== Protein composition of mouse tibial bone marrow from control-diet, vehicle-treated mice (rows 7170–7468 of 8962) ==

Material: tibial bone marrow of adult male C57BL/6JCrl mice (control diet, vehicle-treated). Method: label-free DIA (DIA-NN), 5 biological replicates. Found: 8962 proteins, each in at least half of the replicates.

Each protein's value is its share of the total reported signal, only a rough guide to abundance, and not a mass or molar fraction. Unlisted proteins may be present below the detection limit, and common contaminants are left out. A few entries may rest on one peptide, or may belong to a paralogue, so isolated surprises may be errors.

7170. Wee1-like protein kinase (Wee1)  1.1 ppm, found in 3 of 5
7171. Ketohexokinase (Khk)  1.1 ppm
7172. Dehydrogenase/reductase SDR family member 9 (Dhrs9)  1.1 ppm, found in 4 of 5
7173. Homocysteine-responsive endoplasmic reticulum-resident ubiquitin-like domain member 1 protein (Herpud1)  1.1 ppm, found in 4 of 5
7174. Type II inositol 3,4-bisphosphate 4-phosphatase (Inpp4b)  1.1 ppm
7175. Selenoprotein P (Selenop)  1.1 ppm
7176. Palmitoyltransferase ZDHHC6 (Zdhhc6)  1.1 ppm, found in 4 of 5
7177. Fibroblast growth factor 1 (Fgf1)  1.1 ppm, found in 4 of 5
7178. Fizzy-related protein homolog (Fzr1)  1.1 ppm
7179. Sarcospan (Sspn)  1.1 ppm, found in 3 of 5
7180. Transmembrane and ubiquitin-like domain-containing protein 2 (Tmub2)  1.1 ppm, found in 3 of 5
7181. 6-phosphofructo-2-kinase/fructose-2,6-bisphosphatase 2 (Pfkfb2)  1.1 ppm
7182. Homeodomain-only protein (Hopx)  1.1 ppm
7183. PALM2-AKAP2 fusion protein (Pakap)  1.1 ppm
7184. MIT domain-containing protein 1 (Mitd1)  1.1 ppm
7185. RING finger protein 141 (Rnf141)  1.1 ppm
7186. NADPH-dependent diflavin oxidoreductase 1 (Ndor1)  1.1 ppm
7187. Spermine oxidase (Smox)  1.1 ppm
7188. Cathepsin O (Ctso)  1.1 ppm
7189. Lethal(3)malignant brain tumor-like protein 2 (L3mbtl2)  1.1 ppm
7190. Hepatoma-derived growth factor-related protein 3 (Hdgfl3)  1.1 ppm
7191. Capping protein regulator and myosin 1 linker 2 (Carmil2)  1.1 ppm
7192. Regulator of G-protein signaling 3 (Rgs3)  1.1 ppm
7193. Neurocalcin-delta (Ncald)  1.1 ppm
7194. Ribonuclease K6 (Rnase6)  1.1 ppm
7195. Centromere protein L (Cenpl)  1.1 ppm
7196. Leucine repeat adapter protein 25 (Fam89b)  1.1 ppm
7197. Up-regulator of cell proliferation (Urgcp)  1.1 ppm
7198. Small ribosomal subunit protein mS38 (Aurkaip1)  1.1 ppm
7199. Sorting nexin-14 (Snx14)  1.1 ppm
7200. Mediator of RNA polymerase II transcription subunit 13 (Med13)  1.1 ppm
7201. Sedoheptulokinase (Shpk)  1.1 ppm
7202. Enhancer of polycomb homolog 1 (Epc1)  1.1 ppm
7203. DNA-binding protein REPIN1 (Repin1)  1.1 ppm, found in 4 of 5
7204. Vesicle transport protein SFT2C (Sft2d3)  1.1 ppm
7205. Zinc finger protein 281 (Znf281)  1.1 ppm
7206. Egl nine homolog 1 (Egln1)  1.1 ppm
7207. Ribonuclease 3 (Drosha)  1.1 ppm
7208. Dual specificity protein phosphatase 6 (Dusp6)  1.1 ppm, found in 4 of 5
7209. Podocalyxin (Podxl)  1.1 ppm, found in 3 of 5
7210. S-adenosylmethionine decarboxylase proenzyme 2 (Amd2/Amd1)  1.1 ppm
7211. Rho GTPase-activating protein 31 (Arhgap31)  1.1 ppm
7212. Unconventional myosin-VIIa (Myo7a)  1.1 ppm
7213. Coiled-coil domain-containing protein R3HCC1L (R3hcc1l)  1.1 ppm
7214. Protein O-mannosyl-transferase TMEM260 (Tmem260)  1.1 ppm
7215. Complement decay-accelerating factor, GPI-anchored (Cd55)  1.1 ppm
7216. Cathepsin W (Ctsw)  1.1 ppm
7217. Vitamin K-dependent protein C (Proc)  1.1 ppm
7218. Transcriptional coactivator YAP1 (Yap1)  1.1 ppm
7219. Activity-dependent neuroprotector homeobox protein 2 (Adnp2)  1.1 ppm, found in 4 of 5
7220. DNA damage-binding protein 2 (Ddb2)  1.1 ppm
7221. E3 ubiquitin-protein ligase RNF10 (Rnf10)  1.1 ppm, found in 4 of 5
7222. CMP-sialic acid transporter (Slc35a1)  1.1 ppm, found in 4 of 5
7223. tRNA wybutosine-synthesizing protein 5 (Tyw5)  1.1 ppm
7224. Sideroflexin-5 (Sfxn5)  1.1 ppm
7225. Cytochrome P450 CYP4F16 (Cyp4f16)  1.1 ppm
7226. Zinc finger protein 217 (Zfp217)  1.1 ppm
7227. DExD/H box helicase 60 (Ddx60)  1 ppm
7228. DDB1- and CUL4-associated factor 6 (Dcaf6)  1 ppm
7229. Uveal autoantigen with coiled-coil domains and ankyrin repeats (Uaca)  1 ppm
7230. BCL-6 corepressor (Bcor)  1 ppm
7231. Biogenesis of lysosome-related organelles complex 1 subunit 6 (Bloc1s6)  1 ppm
7232. Cytochrome c oxidase assembly protein COX18, mitochondrial (Cox18)  1 ppm, found in 3 of 5
7233. DDHD domain containing 1 (Ddhd1)  1 ppm
7234. Protein BANP (Banp)  1 ppm
7235. Ectonucleoside triphosphate diphosphohydrolase 6 (Entpd6)  1 ppm
7236. Ribosomal protein S6 kinase delta-1 (Rps6kc1)  1 ppm
7237. Prominin 1 (Prom1)  1 ppm
7238. Dol-P-Man:Man(7)GlcNAc(2)-PP-Dol alpha-1,6-mannosyltransferase (Alg12)  1 ppm
7239. SKA complex subunit 2 (Ska2)  1 ppm
7240. Ring finger protein 220 (Rnf220)  1 ppm
7241. Myeloid cell surface antigen CD33 (Cd33)  1 ppm
7242. Transcription regulator protein BACH1 (Bach1)  1 ppm
7243. CD109 antigen (Cd109)  1 ppm
7244. TELO2-interacting protein 1 homolog (Tti1)  1 ppm
7245. Gem-associated protein 7 (Gemin7)  1 ppm
7246. G1/S-specific cyclin-E1 (Ccne1)  1 ppm
7247. Diacylglycerol kinase eta (Dgkh)  1 ppm
7248. tRNA-dihydrouridine(20) synthase [NAD(P)+]-like (Dus2)  1 ppm
7249. Trafficking regulator of GLUT4 1 (Trarg1)  1 ppm, found in 4 of 5
7250. Adenylate cyclase type 7 (Adcy7)  1 ppm
7251. SH2B adapter protein 2 (Sh2b2)  1 ppm
7252. Arginine-glutamic acid dipeptide repeats protein (Rere)  1 ppm
7253. Kinesin-like protein KIF3A (Kif3a)  1 ppm
7254. Ceramide kinase (Cerk)  1 ppm
7255. Protein NPAT (Npat)  1 ppm
7256. 2-hydroxyacyl-CoA lyase 1 (Hacl1)  1 ppm
7257. Immunoglobulin lambda-like polypeptide 1 (Igll1)  1 ppm
7258. Cadherin-11 (Cdh11)  1 ppm
7259. Nicotinamide/nicotinic acid mononucleotide adenylyltransferase 1 (Nmnat1)  1 ppm
7260. TRAF-interacting protein with FHA domain-containing protein B (Tifab)  1 ppm
7261. Integrin-binding sialoprotein (Ibsp)  1 ppm
7262. Dystrobrevin (Dtna)  1 ppm
7263. E3 ubiquitin-protein ligase XIAP (Xiap)  1 ppm
7264. NXPE family member 4 (Nxpe4)  1 ppm
7265. Guanylate-binding protein 5 (Gbp5)  1 ppm
7266. Immunoglobulin heavy variable 6-6 (Ighv6-6)  1 ppm
7267. Short-chain dehydrogenase/reductase 3 (Dhrs3)  1 ppm
7268. Coatomer subunit zeta-2 (Copz2)  1 ppm
7269. Protein Jumonji (Jarid2)  1 ppm
7270. Low affinity immunoglobulin gamma Fc region receptor II (Fcgr2)  1 ppm
7271. Zinc finger protein 729a (Zfp729a)  1 ppm
7272. Solute carrier family 41 member 3 (Slc41a3)  1 ppm
7273. BLOC-3 complex member HPS1 (Hps1)  1 ppm
7274. GDP-Man:Man(3)GlcNAc(2)-PP-Dol alpha-1,2-mannosyltransferase (Alg11)  1 ppm
7275. Pterin-4-alpha-carbinolamine dehydratase (Pcbd1)  1 ppm
7276. Protein EOLA1 (Eola1)  1 ppm, found in 4 of 5
7277. Sulfiredoxin-1 (Srxn1)  1 ppm
7278. Nuclear factor of activated T-cells, cytoplasmic 2 (Nfatc2)  1 ppm
7279. Interleukin-17 receptor A (Il17ra)  1 ppm
7280. Serine/threonine-protein kinase 38-like (Stk38l)  1 ppm
7281. Diacylglycerol kinase epsilon (Dgke)  1 ppm
7282. tRNA pseudouridine(38/39) synthase (Pus3)  1 ppm
7283. Hephaestin (Heph)  1 ppm
7284. Transferrin (Trf)  1 ppm
7285. Tyrosine-protein kinase (Tec)  1 ppm
7286. Zinc finger protein 710 (Znf710)  1 ppm, found in 4 of 5
7287. WD repeat, SAM and U-box domain-containing protein 1 (Wdsub1)  1 ppm
7288. Bcl2-associated agonist of cell death (Bad)  1 ppm
7289. Xylosyltransferase 1 (Xylt1)  1 ppm
7290. GTP-binding nuclear protein Ran (1700009N14Rik)  1 ppm
7291. GSK3B-interacting protein (Gskip)  1 ppm
7292. DNA repair protein RAD51 homolog 3 (Rad51c)  1 ppm
7293. Apoptosis-enhancing nuclease (Aen)  1 ppm
7294. Nucleolar MIF4G domain-containing protein 1 (Nom1)  1 ppm
7295. Dolichyl pyrophosphate Man9GlcNAc2 alpha-1,3-glucosyltransferase (Alg6)  1 ppm
7296. Cadherin-13 (Cdh13)  0.99 ppm
7297. Son of sevenless homolog 2 (Sos2)  0.99 ppm
7298. Dual serine/threonine and tyrosine protein kinase (Dstyk)  0.99 ppm
7299. Microfibril-associated glycoprotein 4 (Mfap4)  0.99 ppm, found in 4 of 5
7300. DENN domain-containing protein 11 (Dennd11)  0.99 ppm
7301. Chromodomain-helicase-DNA-binding protein 7 (Chd7)  0.99 ppm
7302. Intermediate conductance calcium-activated potassium channel protein 4 (Kcnn4)  0.99 ppm
7303. Toll/interleukin-1 receptor domain-containing adapter protein (Tirap)  0.99 ppm
7304. Mitochondrial import receptor subunit TOM40B (Tomm40l)  0.99 ppm, found in 3 of 5
7305. Ubiquitin-conjugating enzyme E2 D3 (Ube2d3/Ube2d2)  0.99 ppm
7306. CDC42 small effector protein 2 (Cdc42se2)  0.99 ppm
7307. Syntaxin-binding protein 6 (Stxbp6)  0.99 ppm, found in 4 of 5
7308. RILP-like protein 2 (Rilpl2)  0.98 ppm
7309. AP-5 complex subunit zeta-1 (Ap5z1)  0.98 ppm
7310. Zinc finger MYM-type protein 3 (Zmym3)  0.98 ppm
7311. Ras-related protein Rab-3A (Rab3a)  0.98 ppm
7312. Gamma-glutamylaminecyclotransferase (Ggact)  0.98 ppm
7313. tRNA N(3)-cytidine methyltransferase METTL6 (Mettl6)  0.98 ppm
7314. Pantothenate kinase 1 (Pank1)  0.98 ppm
7315. RAB7A-interacting MON1-CCZ1 complex subunit 1 (Rimoc1)  0.98 ppm
7316. Tectonin beta-propeller repeat-containing protein 1 (Tecpr1)  0.98 ppm
7317. G-protein-signaling modulator 2 (Gpsm2)  0.98 ppm
7318. G patch domain-containing protein 1 (Gpatch1)  0.98 ppm
7319. Protein ITPRID2 (Itprid2)  0.98 ppm
7320. Protein WWC2 (Wwc2)  0.98 ppm
7321. G2 and S phase-expressed protein 1 (Gtse1)  0.98 ppm
7322. 4-aminobutyrate aminotransferase, mitochondrial (Abat)  0.97 ppm
7323. Endonuclease 8-like 1 (Neil1)  0.97 ppm
7324. Jumonji domain containing 1C (Jmjd1c)  0.97 ppm
7325. Guanine nucleotide-binding protein G(i) subunit alpha-1 (Gnai1)  0.97 ppm
7326. Beta-1,3-galactosyltransferase 6 (B3galt6)  0.97 ppm
7327. Kynurenine formamidase (Afmid)  0.97 ppm
7328. Solute carrier family 25 member 32 (Slc25a32)  0.97 ppm
7329. Little elongation complex subunit 2 (Ice2)  0.97 ppm
7330. Rho guanine nucleotide exchange factor 11 (Arhgef11)  0.97 ppm
7331. Trafficking protein particle complex subunit 6A (Trappc6a)  0.97 ppm
7332. GTPase Era, mitochondrial (Eral1)  0.97 ppm
7333. Zinc finger protein 26 (Zfp26)  0.96 ppm
7334. Small muscular protein (Smpx)  0.96 ppm, found in 3 of 5
7335. Ribosome quality control complex subunit TCF25 (Tcf25)  0.96 ppm
7336. Protein EVI2A (Evi2a)  0.96 ppm
7337. F-box only protein 42 (Fbxo42)  0.96 ppm
7338. SOSS complex subunit B1 (Nabp2)  0.96 ppm, found in 3 of 5
7339. NK-tumor recognition protein (Nktr)  0.96 ppm
7340. Forkhead box protein K2 (Foxk2)  0.96 ppm
7341. Beta-gamma crystallin domain containing 3 (Crybg3)  0.96 ppm
7342. mitogen-activated protein kinase kinase kinase (Map3k6)  0.96 ppm
7343. Solute carrier family 2, facilitated glucose transporter member 4 (Slc2a4)  0.96 ppm
7344. NF-kappa-B inhibitor epsilon (Nfkbie)  0.96 ppm
7345. BRCA2-interacting transcriptional repressor EMSY (Emsy)  0.96 ppm
7346. UDP-galactose translocator (Slc35a2)  0.96 ppm
7347. Zinc finger, C3H1-type containing (Zfc3h1)  0.96 ppm
7348. Solute carrier family 25 member 35 (Slc25a35)  0.95 ppm
7349. Nicotinamide N-methyltransferase (Nnmt)  0.95 ppm
7350. 40S small subunit processome assembly factor 1 (Fsaf1)  0.95 ppm
7351. Nitric oxide-associated protein 1 (Noa1)  0.95 ppm
7352. Calcineurin B homologous protein 3 (Tesc)  0.95 ppm
7353. Coronin-2B (Coro2b)  0.95 ppm
7354. Cdc42 effector protein 3 (Cdc42ep3)  0.95 ppm
7355. Transmembrane protein 268 (Tmem268)  0.95 ppm
7356. Smoothelin-like protein 2 (Smtnl2)  0.95 ppm, found in 3 of 5
7357. tRNA methyltransferase 10 homolog A (Trmt10a)  0.95 ppm
7358. Myotubularin-related protein 13 (Sbf2)  0.95 ppm
7359. Rho GTPase-activating protein 23 (Arhgap23)  0.95 ppm
7360. Aquaporin-9 (Aqp9)  0.95 ppm
7361. Dystrophin (Dmd)  0.95 ppm, found in 3 of 5
7362. TRAF family member-associated Nf-kappa B activator (Tank)  0.94 ppm
7363. Predicted gene 20431 (Gm20431)  0.94 ppm
7364. Alsin (Als2)  0.94 ppm
7365. Lysine-specific demethylase 5C (Kdm5c)  0.94 ppm
7366. Chymase (Cma1)  0.94 ppm, found in 3 of 5
7367. Traf2 and NCK-interacting protein kinase (Tnik)  0.94 ppm
7368. Large ribosomal subunit protein mL54 (Mrpl54)  0.94 ppm
7369. Protein Aster-B (Gramd1b)  0.93 ppm
7370. Runt-related transcription factor 3 (Runx3)  0.93 ppm
7371. Transmembrane protein 131-like (Tmem131l)  0.93 ppm
7372. Tight junction-associated protein 1 (Tjap1)  0.93 ppm
7373. Major facilitator superfamily domain-containing protein 12 (Mfsd12)  0.93 ppm, found in 3 of 5
7374. Ras-specific guanine nucleotide-releasing factor RalGPS2 (Ralgps2)  0.93 ppm
7375. Tumor necrosis factor alpha-induced protein 3 (Tnfaip3)  0.93 ppm
7376. BTB/POZ domain-containing protein KCTD20 (Kctd20)  0.93 ppm
7377. Phytanoyl-CoA dioxygenase, peroxisomal (Phyh)  0.92 ppm
7378. PR domain zinc finger protein 10 (Prdm10)  0.92 ppm
7379. NAD-dependent protein deacylase sirtuin-6 (Sirt6)  0.92 ppm
7380. Capping protein-inhibiting regulator of actin dynamics (Cracd)  0.92 ppm
7381. Tetratricopeptide repeat protein 7B (Ttc7b)  0.92 ppm
7382. Insulin-like growth factor-binding protein 7 (Igfbp7)  0.92 ppm
7383. Ankyrin repeat domain-containing protein 49 (Ankrd49)  0.92 ppm
7384. Nuclear distribution protein nudE-like 1 (Ndel1)  0.92 ppm
7385. Paired amphipathic helix protein Sin3b (Sin3b)  0.92 ppm
7386. BRD4-interacting chromatin-remodeling complex-associated protein (Bicra)  0.92 ppm
7387. Transmembrane protein C1orf162 homolog (Q3U7U4)  0.92 ppm
7388. Liprin-alpha-3 (Ppfia3)  0.92 ppm, found in 4 of 5
7389. Glutaredoxin-2, mitochondrial (Glrx2)  0.92 ppm, found in 3 of 5
7390. SNF-related serine/threonine-protein kinase (Snrk)  0.91 ppm
7391. Chondroitin sulfate N-acetylgalactosaminyltransferase 1 (Csgalnact1)  0.91 ppm
7392. Arylsulfatase G (Arsg)  0.91 ppm
7393. Voltage-dependent L-type calcium channel subunit beta-3 (Cacnb3)  0.91 ppm, found in 4 of 5
7394. Josephin-2 (Josd2)  0.91 ppm
7395. Copper-transporting ATPase 1 (Atp7a)  0.91 ppm
7396. Mitogen-activated protein kinase kinase kinase 2 (Map3k2)  0.91 ppm
7397. Lymphoid enhancer-binding factor 1 (Lef1)  0.91 ppm, found in 4 of 5
7398. Non-homologous end-joining factor 1 (Nhej1)  0.91 ppm
7399. Protein mono-ADP-ribosyltransferase PARP16 (Parp16)  0.91 ppm, found in 4 of 5
7400. N-lysine methyltransferase SETD6 (Setd6)  0.91 ppm
7401. Steroid hormone receptor ERR1 (Esrra)  0.91 ppm
7402. RIPOR family member 3 (Ripor3)  0.9 ppm
7403. ATP synthase mitochondrial F1 complex assembly factor 1 (Atpaf1)  0.9 ppm
7404. E3 ubiquitin-protein ligase MGRN1 (Mgrn1)  0.9 ppm
7405. Zinc finger protein 953 (Zfp953)  0.9 ppm, found in 4 of 5
7406. Bridge-like lipid transfer protein family member 1 (Bltp1)  0.9 ppm
7407. Sodium/myo-inositol cotransporter (Slc5a3)  0.9 ppm
7408. Kelch-like protein 36 (Klhl36)  0.9 ppm
7409. CTD small phosphatase-like protein (Ctdspl)  0.9 ppm
7410. Zinc finger MYM-type protein 5 (Zmym5)  0.9 ppm
7411. Protein FAM151B (Fam151b)  0.9 ppm
7412. Serine/threonine-protein kinase PAK 5 (Pak5)  0.9 ppm
7413. Pseudouridylate synthase RPUSD4, mitochondrial (Rpusd4)  0.9 ppm
7414. Adenylate kinase isoenzyme 5 (Ak5)  0.9 ppm
7415. Microspherule protein 1 (Mcrs1)  0.9 ppm
7416. Serine/threonine/tyrosine-interacting protein (Styx)  0.9 ppm, found in 4 of 5
7417. Zinc finger protein 14 (Zfp14)  0.9 ppm, found in 3 of 5
7418. Transmembrane protein 179B (Tmem179b)  0.89 ppm, found in 4 of 5
7419. Proton-coupled zinc antiporter SLC30A1 (Slc30a1)  0.89 ppm
7420. 8-oxo-dGDP phosphatase NUDT18 (Nudt18)  0.89 ppm
7421. Folliculin-interacting protein 1 (Fnip1)  0.89 ppm
7422. Alpha-ketoglutarate-dependent dioxygenase alkB homolog 4 (Alkbh4)  0.89 ppm
7423. Fructose-bisphosphate aldolase (Aldoart1)  0.89 ppm, found in 3 of 5
7424. GRB2-associated-binding protein 1 (Gab1)  0.89 ppm
7425. Galactosylgalactosylxylosylprotein 3-beta-glucuronosyltransferase 3 (B3gat3)  0.89 ppm
7426. Kelch-like protein 6 (Klhl6)  0.89 ppm
7427. Semaphorin-7A (Sema7a)  0.89 ppm
7428. Unconventional prefoldin RPB5 interactor (Uri1)  0.89 ppm
7429. Peroxiredoxin-6 (Prdx6b)  0.89 ppm
7430. Tumor necrosis factor receptor superfamily, member 14 (herpesvirus entry mediator) (Tnfrsf14)  0.89 ppm
7431. Rho guanine nucleotide exchange factor 17 (Arhgef17)  0.88 ppm, found in 4 of 5
7432. Protein tyrosine phosphatase receptor type O (Ptpro)  0.88 ppm
7433. ATP-dependent DNA helicase Q4 (Recql4)  0.88 ppm
7434. Nucleotide-binding oligomerization domain-containing protein 1 (Nod1)  0.88 ppm
7435. Arkadia (RNF111) N-terminal like PKA signaling regulator 2N (Ark2n)  0.88 ppm
7436. Fibroleukin (Fgl2)  0.88 ppm
7437. Ubiquitin carboxyl-terminal hydrolase 45 (Usp45)  0.88 ppm
7438. FUN14 domain-containing protein 1 (Fundc1)  0.88 ppm
7439. Adenosine 3'-phospho 5'-phosphosulfate transporter 2 (Slc35b3)  0.88 ppm
7440. Thioredoxin domain-containing protein 11 (Txndc11)  0.88 ppm
7441. Mitochondrial 10-formyltetrahydrofolate dehydrogenase (Aldh1l2)  0.88 ppm
7442. Band 4.1-like protein 5 (Epb41l5)  0.88 ppm
7443. E3 ubiquitin ligase Rnf121 (Rnf121)  0.88 ppm
7444. Vimentin-type intermediate filament-associated coiled-coil protein (Vmac)  0.88 ppm
7445. Mitochondrial adenyl nucleotide antiporter SLC25A25 (Slc25a25)  0.88 ppm
7446. Chronophin (Pdxp)  0.88 ppm
7447. 5-azacytidine induced gene 1 (Cep131)  0.88 ppm
7448. Serine protease 57 (Prss57)  0.88 ppm
7449. Dynein light chain Tctex-type 3 (Dynlt3)  0.88 ppm
7450. Immunoglobulin kappa chain variable 8-24 (Igkv8-24)  0.88 ppm
7451. Protein FAM117A (Fam117a)  0.88 ppm
7452. GRB2-associated-binding protein 2 (Gab2)  0.88 ppm
7453. CWF19-like protein 2 (Cwf19l2)  0.88 ppm
7454. Protein CBFA2T3 (Cbfa2t3)  0.88 ppm
7455. 6-phosphofructo-2-kinase/fructose-2,6-bisphosphatase 1 (Pfkfb1)  0.87 ppm, found in 3 of 5
7456. AN1-type zinc finger protein 5 (Zfand5)  0.87 ppm
7457. Serine/threonine-protein kinase RIO2 (Riok2)  0.87 ppm
7458. F-box DNA helicase 1 (Fbh1)  0.87 ppm
7459. Integrin beta-1-binding protein 1 (Itgb1bp1)  0.87 ppm
7460. Histocompatibility 13 (H13)  0.87 ppm, found in 4 of 5
7461. E3 ubiquitin-protein ligase PPP1R11 (Ppp1r11)  0.87 ppm
7462. Btk-PH-domain binding protein (Mllt1)  0.87 ppm
7463. Death domain-containing protein CRADD (Cradd)  0.87 ppm
7464. PRKC apoptosis WT1 regulator protein (Pawr)  0.87 ppm
7465. Transmembrane protein 245 (Tmem245)  0.87 ppm
7466. INO80 complex subunit B (Ino80b)  0.87 ppm, found in 4 of 5
7467. AKT-interacting protein (Aktip)  0.87 ppm
7468. DnaJ homolog subfamily C member 21 (Dnajc21)  0.87 ppm